**Homo sapiens TRDC (T cell receptor delta constant) [B7Z8K6]**

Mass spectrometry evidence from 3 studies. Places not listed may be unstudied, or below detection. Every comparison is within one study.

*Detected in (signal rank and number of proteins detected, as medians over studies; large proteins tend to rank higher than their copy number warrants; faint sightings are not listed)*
- LOUCY cells	rank 1900 of 3600 (1 study)

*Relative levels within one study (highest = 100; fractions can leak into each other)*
- MOLT-13 cells 100, BE-13 cells 96, MOLT-14 cells 60, PEER cells 54, down to Kasumi-10 cells 5

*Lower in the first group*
- triciribine (6 h) vs DMSO (6 h) [human ALL-SIL T-cell acute lymphoblastic leukemia cells]: 1.3x (n=4)